Title: SYTL5, Synaptotagmin-like protein 5 in Homo sapiens

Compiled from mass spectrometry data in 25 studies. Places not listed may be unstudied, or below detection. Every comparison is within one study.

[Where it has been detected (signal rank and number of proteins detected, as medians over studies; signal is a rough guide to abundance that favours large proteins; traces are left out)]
  hippocampus; no. 1800 of 5300 (1 study)
  CA1 region of hippocampus; no. 2000 of 5300 (1 study)
  blood neutrophils; no. 2200 of 5000 (1 study)
  MD55A3 cells; no. 3300 of 7700 (1 study)
  A375 cells; no. 4200 of 8000 (4 studies, 2800 to 5500)
  MCF7 and T47D cells; no. 4400 of 7400 (1 study)
  MCF7 cells; no. 5100 of 7600 (3 studies, 3800 to 5600)
  HCT116 cells; no. 6200 of 9000 (1 study)

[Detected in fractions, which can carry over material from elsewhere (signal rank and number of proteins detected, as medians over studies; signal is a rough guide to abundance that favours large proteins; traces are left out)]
  nasal epithelial cells, mucus; no. 1200 of 4000 (1 study)

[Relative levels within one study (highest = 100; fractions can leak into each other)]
  MCF7 cells 100, HCC70 cells 30, LCC2 cells 28, SK-BR-3 cells 15, down to HCC1569 cells 11
  MCF7 cells 100, MDA-MB-157 cells 18, CAL-51 cells 17, HCC38 cells 15, down to BT-20 cells 10

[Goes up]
  term vs second trimester gestation [extracellular vesicles isolated from human amniotic fluid]: quantified only in Term (n=6)
  day 9 of differentiation vs day 0 iPSCs [human Ff-I01 iPSCs differentiated into hepatocyte-like cells in 2D culture]: 4.4-fold (n=3)
  day 11 of differentiation vs day 0 iPSCs [human Ff-I01 iPSCs differentiated into hepatocyte-like cells in 2D culture]: 4.9-fold (n=3)
  day 13 of differentiation vs day 0 iPSCs [human Ff-I01 iPSCs differentiated into hepatocyte-like cells in 2D culture]: 4.7-fold (n=3)
  day 17 of differentiation vs day 0 iPSCs [human Ff-I01 iPSCs differentiated into hepatocyte-like cells in 2D culture]: 8.2-fold (n=2)
  day 21 of differentiation vs day 0 iPSCs [human Ff-I01 iPSCs differentiated into hepatocyte-like cells in 2D culture]: 6.6-fold (n=3)
  chronic BRAF-inhibitor resistant vs parental, both DMSO-treated [human K029A melanoma cells]: 7.3-fold (n=3)
  500 nM brequinar (7 days) vs DMSO [human PaTu-8902 pancreatic cancer cells]: 7.3-fold (n=3)
  5 uM brequinar (7 days) vs DMSO [human PaTu-8902 pancreatic cancer cells]: 21-fold (n=3)
  temozolomide for 10 days vs untreated [human U251 glioblastoma cells under continuous temozolomide treatment]: quantified only in Day 10 (n=5)

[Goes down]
  BRAF inhibitor-resistant vs sensitive A375 cells [human A375 melanoma cells]: quantified only in Sensitive (n=3)
  10 mM FAC vs untreated [human Huh7 hepatoma cells]: 1.5-fold (n=4)
  10 mM FAC with copper vs untreated [human Huh7 hepatoma cells]: 1.6-fold (n=4)
  pitavastatin plus GGPP vs pitavastatin alone, in BRAF-inhibitor resistant cells [human K029A melanoma cells]: 1.5-fold (n=3)
  squamous cell carcinoma vs adenocarcinoma [early-stage non-small cell lung cancer tumours]: 1.5-fold (n=32)
  STARD7 shRNA knockdown vs control shRNA [human MCF7 breast cancer cells]: 1.7-fold (n=3)
  long-term estrogen-deprived (LTED) vs parental, both serum-starved and unstimulated [human MCF7 breast cancer cells]: quantified only in parental 0 min (n=3)
  long-term estrogen-deprived (LTED) cells in their own estrogen-free medium vs parental cells in normal medium [human MCF7 breast cancer cells]: quantified only in parental (n=3)
  long-term estrogen deprivation vs parental regular medium [human MCF7 breast cancer cells]: 5.9-fold (n=3)

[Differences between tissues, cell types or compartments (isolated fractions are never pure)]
  ductal organoids vs exocrine tissue [Homo sapiens]: quantified only in Exocrine tissue (n=2)

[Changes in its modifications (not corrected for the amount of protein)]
  S211 phosphorylation (Q8TDW5): 10% serum (10 min) vs untreated [human BT-474 cells]: 2.4-fold lower (n=4)
  S356 phosphorylation (Q8TDW5): MRTX1257 (24 h) vs DMSO [human NCI-H358 lung cancer cells]: 1.5-fold higher (n=4)
  T247 phosphorylation (Q8TDW5): MRTX1257 (24 h) vs DMSO [human NCI-H358 lung cancer cells]: 2.2-fold higher (n=4)